asd (Aspartate-semialdehyde dehydrogenase) in Helicobacter pylori

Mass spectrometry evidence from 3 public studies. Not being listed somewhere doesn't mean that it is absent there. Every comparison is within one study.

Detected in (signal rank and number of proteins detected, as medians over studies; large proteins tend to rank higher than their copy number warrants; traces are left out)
cultured cells — #410 of 1100 (3 studies, 400 to 550)

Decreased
shaving supernatant of live Helicobacter pylori strain J99 cells; trypsin shaving vs no trypsin, 20 min, unfixed cells: 1.5× (n=4)
shaving supernatant of live Helicobacter pylori strain J99 cells; trypsin shaving vs no trypsin, 30 min, unfixed cells: 1.5× (n=4)